Title: Compounds identified in feces of zoo-housed southern white rhinoceroses (Ceratotherium simum)

White rhinoceroses at a zoological center were sampled for fresh feces, which were kept anaerobic, suspended in buffered saline with glycerol, and frozen. The samples were then profiled by untargeted liquid chromatography–tandem mass spectrometry. Rhinoceroses are hindgut fermenters, and at this zoo they shared an enclosure and diet with zebras. Compounds were named by library matching of fragmentation spectra.

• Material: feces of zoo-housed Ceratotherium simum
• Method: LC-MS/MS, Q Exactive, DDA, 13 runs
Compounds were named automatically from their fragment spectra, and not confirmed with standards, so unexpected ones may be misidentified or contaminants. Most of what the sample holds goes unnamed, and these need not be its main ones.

Molecule	Runs identified in
Glutamic acid	13/13
Loliolide	13/13
Azelaic acid	7/13
Pantothenic acid	5/13
Resveratrol	5/13
Arginine	4/13
Tetrahydroharman-3-carboxylic acid	4/13
Citrulline	3/13
Riboflavin	2/13

Several of the named compounds are plant-derived. Loliolide is a monoterpenoid lactone that forms when plant carotenoids break down, and resveratrol is a plant stilbene. Tetrahydroharman-3-carboxylic acid is a β-carboline that forms from tryptophan and is common in plant and fermented foods.